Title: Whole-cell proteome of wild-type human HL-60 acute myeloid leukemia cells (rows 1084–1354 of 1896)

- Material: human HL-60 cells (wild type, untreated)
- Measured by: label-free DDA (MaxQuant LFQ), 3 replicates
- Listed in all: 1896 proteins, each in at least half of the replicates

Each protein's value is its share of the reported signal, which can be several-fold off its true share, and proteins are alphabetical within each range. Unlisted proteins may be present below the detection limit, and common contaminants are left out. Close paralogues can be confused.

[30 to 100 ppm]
- AASDHPPT L-aminoadipate-semialdehyde dehydrogenase-phosphopantetheinyl transferase
- ACACA Acetyl-CoA carboxylase 1
- ACBD3 Golgi resident protein GCP60
- ACOT13 Acyl-coenzyme A thioesterase 13
- ACOT7 Cytosolic acyl coenzyme A thioester hydrolase
- ACSL1 Long-chain-fatty-acid--CoA ligase 1
- ACSL3 Fatty acid CoA ligase Acsl3
- ADPGK ADP-dependent glucokinase
- ADRM1 Proteasomal ubiquitin receptor ADRM1
- AKR1C1/AKR1C2 Aldo-keto reductase family 1 member C1
- ALDH1B1 Aldehyde dehydrogenase X, mitochondrial
- ALDH9A1 4-trimethylaminobutyraldehyde dehydrogenase
- ANK1 Ankyrin-1
- AP1M1 AP-1 complex subunit mu-1
- AP2A1 AP-2 complex subunit alpha-1
- ARFGEF1 Brefeldin A-inhibited guanine nucleotide-exchange protein 1
- ARL8B ADP-ribosylation factor-like protein 8B
- ATL3 Atlastin-3
- ATOX1 Copper transport protein ATOX1
- ATXN2L Ataxin-2-like protein
- BAG2 BAG family molecular chaperone regulator 2
- BAZ1B Tyrosine-protein kinase BAZ1B
- BCAT1 Branched-chain-amino-acid aminotransferase, cytosolic
- BOP1 Ribosome biogenesis protein BOP1
- BTF3 Transcription factor BTF3
- BTF3L4 Transcription factor BTF3 homolog 4
- CA8 Carbonic anhydrase-related protein
- CALU Calumenin
- CARS1 Cysteine--tRNA ligase, cytoplasmic
- CCDC124 Coiled-coil domain-containing protein 124
- CCDC86 Coiled-coil domain-containing protein 86
- CD44 CD44 antigen
- CDC5L Cell division cycle 5-like protein
- CDK2 Cyclin-dependent kinase 2
- CEBPE CCAAT/enhancer-binding protein epsilon
- CERS2 Ceramide synthase 2
- CHLSN Protein cholesin
- CLUH Clustered mitochondria protein homolog
- CNP 2',3'-cyclic-nucleotide 3'-phosphodiesterase
- COA7 Cytochrome c oxidase assembly factor 7
- COPS2 COP9 signalosome complex subunit 2
- COPS3 COP9 signalosome complex subunit 3
- CORO1C Coronin-1C
- COX4I1 Cytochrome c oxidase subunit 4 isoform 1, mitochondrial
- COX6C Cytochrome c oxidase subunit 6C
- CPOX Oxygen-dependent coproporphyrinogen-III oxidase, mitochondrial
- CPSF2 Cleavage and polyadenylation specificity factor subunit 2
- CPSF7 Cleavage and polyadenylation specificity factor subunit 7
- CRKL Crk-like protein
- CSNK2A2 Casein kinase II subunit alpha'
- CSNK2B Casein kinase II subunit beta
- CSRP1 Cysteine and glycine-rich protein 1
- CSTF2 Cleavage stimulation factor subunit 2
- CTDP1 RNA polymerase II subunit A C-terminal domain phosphatase
- CTSA Lysosomal protective protein
- CTSS Cathepsin S
- CYB5R4 Cytochrome b5 reductase 4
- CYBB NADPH oxidase 2
- CYC1 Cytochrome c1, heme protein, mitochondrial
- CYP51A1 Lanosterol 14-alpha demethylase
- CZIB CXXC motif containing zinc binding protein
- DCK Deoxycytidine kinase
- DCPS m7GpppX diphosphatase
- DCTN2 Dynactin subunit 2
- DDT/DDTL D-dopachrome decarboxylase
- DDX23 Probable ATP-dependent RNA helicase DDX23
- DDX56 Probable ATP-dependent RNA helicase DDX56
- DGKZ Diacylglycerol kinase zeta
- DIABLO Diablo IAP-binding mitochondrial protein
- DLST Dihydrolipoyllysine-residue succinyltransferase component of 2-oxoglutarate dehydrogenase complex, mitochondrial
- DNAJA2 DnaJ homolog subfamily A member 2
- DNAJC8 DnaJ homolog subfamily C member 8
- DNPEP Aspartyl aminopeptidase
- DOCK8 Dedicator of cytokinesis protein 8
- DPP7 Dipeptidyl peptidase 2
- DYNC1LI1 Cytoplasmic dynein 1 light intermediate chain 1
- DYNLL1/DYNLL2 Dynein light chain 1, cytoplasmic
- ECI1 Enoyl-CoA delta isomerase 1, mitochondrial
- EHD4 EH domain-containing protein 4
- EIF2B1 Translation initiation factor eIF2B subunit alpha
- EIF2B5 Translation initiation factor eIF2B subunit epsilon
- EIF3M Eukaryotic translation initiation factor 3 subunit M
- EIF4G2 Eukaryotic translation initiation factor 4 gamma 2
- ELP1 Elongator complex protein 1
- EMG1 Ribosomal RNA small subunit methyltransferase NEP1
- EML4 Echinoderm microtubule-associated protein-like 4
- ENSA Alpha-endosulfine
- EXOSC9 Exosome complex component RRP45
- FDFT1 Squalene synthase
- FMNL1 Formin-like protein 1
- GFUS GDP-L-fucose synthase
- GGH Gamma-glutamyl hydrolase
- GLOD4 Glyoxalase domain-containing protein 4
- GLS Glutaminase kidney isoform, mitochondrial
- GMFB Glia maturation factor beta
- GMFG Glia maturation factor gamma
- GNL3 Guanine nucleotide-binding protein-like 3
- GOLGA3 Golgin subfamily A member 3
- GRAMD4 GRAM domain-containing protein 4
- GRB2 Growth factor receptor-bound protein 2
- GRK2 Beta-adrenergic receptor kinase 1
- GRWD1 Glutamate-rich WD repeat-containing protein 1
- GTF2F1 General transcription factor IIF subunit 1
- HEMGN Hemogen
- IGF2BP3 Insulin-like growth factor 2 mRNA-binding protein 3
- ISOC1 Isochorismatase domain-containing protein 1
- ITGB1 Integrin beta-1
- KPNA3 Importin subunit alpha-4
- KPNA6/KPNA1/KPNA5 Importin subunit alpha-7
- KRT18 Keratin, type I cytoskeletal 18
- LAMTOR1 Ragulator complex protein LAMTOR1
- LANCL1 Glutathione S-transferase LANCL1
- LMNA Prelamin-A/C
- LRRFIP1 Leucine-rich repeat flightless-interacting protein 1
- LSS Lanosterol synthase
- LUC7L3 Luc7-like protein 3
- LYAR Cell growth-regulating nucleolar protein
- M6PR Cation-dependent mannose-6-phosphate receptor
- MACF1 Microtubule-actin cross-linking factor 1, isoforms 1/2/3/4/5
- MAPK1 Mitogen-activated protein kinase 1
- MCTS1 Malignant T-cell-amplified sequence 1
- MDC1 Mediator of DNA damage checkpoint protein 1
- METAP1 Methionine aminopeptidase 1
- MGMT Methylated-DNA--protein-cysteine methyltransferase
- MPP1 55 kDa erythrocyte membrane protein
- MPST 3-mercaptopyruvate sulfurtransferase
- MRPL14 Large ribosomal subunit protein uL14m
- MRPL49 Large ribosomal subunit protein mL49
- MRPS22 Small ribosomal subunit protein mS22
- MRPS27 Small ribosomal subunit protein mS27
- MTX2 Metaxin-2
- MYCBP c-Myc-binding protein
- MYG1 MYG1 exonuclease
- MYO18A Unconventional myosin-XVIIIa
- NAXE NAD(P)H-hydrate epimerase
- NCLN BOS complex subunit NCLN
- NDUFA9 NADH dehydrogenase [ubiquinone] 1 alpha subcomplex subunit 9, mitochondrial
- NDUFB11 NADH dehydrogenase [ubiquinone] 1 beta subcomplex subunit 11, mitochondrial
- NDUFV2 NADH dehydrogenase [ubiquinone] flavoprotein 2, mitochondrial
- NECTIN1 Nectin-1
- NIPSNAP3A Protein NipSnap homolog 3A
- NOC2L Nucleolar complex protein 2 homolog
- NT5C2 Cytosolic purine 5'-nucleotidase
- NUDCD1 NudC domain-containing protein 1
- NUDT5 ADP-sugar pyrophosphatase
- NUP155 Nuclear pore complex protein Nup155
- NUP160 Nuclear pore complex protein Nup160
- NUP54 Nucleoporin p54
- NUP85 Nuclear pore complex protein Nup85
- NUTF2 Nuclear transport factor 2
- PAFAH1B1 Platelet-activating factor acetylhydrolase IB subunit beta
- PAPSS1 Bifunctional 3'-phosphoadenosine 5'-phosphosulfate synthase 1
- PARN Poly(A)-specific ribonuclease PARN
- PDCD6 Programmed cell death protein 6
- PES1 Pescadillo homolog
- PFDN5 Prefoldin subunit 5
- PGRMC1 Membrane-associated progesterone receptor component 1
- PICALM Phosphatidylinositol-binding clathrin assembly protein
- PLEK Pleckstrin
- PML Protein PML
- PMM2 Phosphomannomutase 2
- PNN Pinin
- POLR2B DNA-directed RNA polymerase II subunit RPB2
- POLR2C DNA-directed RNA polymerase II subunit RPB3
- POLR2E DNA-directed RNA polymerases I, II, and III subunit RPABC1
- POLR2H DNA-directed RNA polymerases I, II, and III subunit RPABC3
- PPAT Amidophosphoribosyltransferase
- PPIE Peptidyl-prolyl cis-trans isomerase E
- PPIL3 Peptidyl-prolyl cis-trans isomerase-like 3
- PPP1CA Serine/threonine-protein phosphatase PP1-alpha catalytic subunit
- PPP1R14B Protein phosphatase 1 regulatory subunit 14B
- PPP1R7 Protein phosphatase 1 regulatory subunit 7
- PPP2CA/PPP2CB Serine/threonine-protein phosphatase 2A catalytic subunit alpha isoform
- PPP4C Serine/threonine-protein phosphatase 4 catalytic subunit
- PRCP Lysosomal Pro-X carboxypeptidase
- PREP Prolyl endopeptidase
- PRKAR1A cAMP-dependent protein kinase type I-alpha regulatory subunit
- PRPF38A Pre-mRNA-splicing factor 38A
- PRPF4 U4/U6 small nuclear ribonucleoprotein Prp4
- PRPF40A Pre-mRNA-processing factor 40 homolog A
- PRRC2A Protein PRRC2A
- PSMD10 26S proteasome non-ATPase regulatory subunit 10
- PSMD14 26S proteasome non-ATPase regulatory subunit 14
- PSMD7 26S proteasome non-ATPase regulatory subunit 7
- PSMD8 26S proteasome non-ATPase regulatory subunit 8
- PSMF1 Proteasome inhibitor PI31 subunit
- PUS7 Pseudouridylate synthase 7 homolog
- PYCARD Apoptosis-associated speck-like protein containing a CARD
- PYGB Glycogen phosphorylase, brain form
- RAB21 Ras-related protein Rab-21
- RAD21 Double-strand-break repair protein rad21 homolog
- RALA Ras-related protein Ral-A
- RAVER1 Ribonucleoprotein PTB-binding 1
- RB1 Retinoblastoma-associated protein
- RBM25 RNA-binding protein 25
- REXO2 Oligoribonuclease, mitochondrial
- RFC4 Replication factor C subunit 4
- RNASEH2A Ribonuclease H2 subunit A
- RNASEH2C Ribonuclease H2 subunit C
- RO60 RNA-binding protein RO60
- RPA2 Replication protein A 32 kDa subunit
- RPA3 Replication protein A 14 kDa subunit
- RPIA Ribose-5-phosphate isomerase
- RPL32 Large ribosomal subunit protein eL32
- RPS27L Ribosomal protein eS27-like
- RRP1 Ribosomal RNA processing protein 1 homolog A
- RRP12 RRP12-like protein
- SACM1L Phosphatidylinositol-3-phosphatase SAC1
- SART3 Spliceosome associated factor 3, U4/U6 recycling protein
- SBDS Ribosome maturation protein SBDS
- SCAMP2 Secretory carrier-associated membrane protein 2
- SCAMP3 Secretory carrier-associated membrane protein 3
- SCFD1 Sec1 family domain-containing protein 1
- SDF2L1 Stromal cell-derived factor 2-like protein 1
- SDHB Succinate dehydrogenase [ubiquinone] iron-sulfur subunit, mitochondrial
- SEC61B Protein transport protein Sec61 subunit beta
- SEC61G Protein transport protein Sec61 subunit gamma
- SEPTIN11 Septin-11
- SH3BGRL3 SH3 domain-binding glutamic acid-rich-like protein 3
- SLC25A1 Tricarboxylate transport protein, mitochondrial
- SLC7A5 Large neutral amino acids transporter small subunit 1
- SLTM SAFB-like transcription modulator
- SMARCA4 SWI/SNF-related matrix-associated actin-dependent regulator of chromatin subfamily A member 4
- SNAP23 Synaptosomal-associated protein 23
- SNRNP40 U5 small nuclear ribonucleoprotein 40 kDa protein
- SNRPA U1 small nuclear ribonucleoprotein A
- SNRPF Small nuclear ribonucleoprotein F
- SPCS3 Signal peptidase complex subunit 3
- SRP54 Signal recognition particle subunit SRP54
- SRP9 Signal recognition particle 9 kDa protein
- SRPK1 SRSF protein kinase 1
- SRRM1 Serine/arginine repetitive matrix protein 1
- SRSF5 Serine/arginine-rich splicing factor 5
- STAT1 Signal transducer and activator of transcription 1-alpha/beta
- STAT3 Signal transducer and activator of transcription 3
- STIM1 Stromal interaction molecule 1
- STT3B Dolichyl-diphosphooligosaccharide--protein glycosyltransferase subunit STT3B
- STXBP2 Syntaxin-binding protein 2
- SUCLA2 Succinate--CoA ligase [ADP-forming] subunit beta, mitochondrial
- SUMF2 Inactive C-alpha-formylglycine-generating enzyme 2
- SYNGR2 Synaptogyrin-2
- TBL1XR1 F-box-like/WD repeat-containing protein TBL1XR1
- TCEA1 Transcription elongation factor A protein 1
- TCOF1 Treacle protein
- TFAM Transcription factor A, mitochondrial
- TFG Protein TFG
- THOC2 THO complex subunit 2
- THOC5 THO complex subunit 5
- TIMM50 Mitochondrial import inner membrane translocase subunit TIM50
- TM9SF2 Transmembrane 9 superfamily member 2
- TMCO1 Calcium load-activated calcium channel
- TMEM43 Transmembrane protein 43
- TMX2 Thioredoxin-related transmembrane protein 2
- TNPO3 Transportin-3
- TPM4/TPM2/TPM1 Tropomyosin alpha-4 chain
- TPP1 Tripeptidyl-peptidase 1
- TRIM25 E3 ubiquitin/ISG15 ligase TRIM25
- TRMT112 Multifunctional methyltransferase subunit TRM112-like protein
- TUBB8 Tubulin beta-8 chain
- TYMS Thymidylate synthase
- U2SURP U2 snRNP-associated SURP motif-containing protein
- UBA6 Ubiquitin-like modifier-activating enzyme 6
- UBE2D3/UBE2D2 Ubiquitin-conjugating enzyme E2 D3
- UFM1 Ubiquitin-fold modifier 1
- UROD Uroporphyrinogen decarboxylase
- USP10 Ubiquitin carboxyl-terminal hydrolase 10
- VASP Vasodilator-stimulated phosphoprotein
- WDR36 WD repeat-containing protein 36
- WDR77 Methylosome protein WDR77
- ZW10 Centromere/kinetochore protein zw10 homolog
- ZYX Zyxin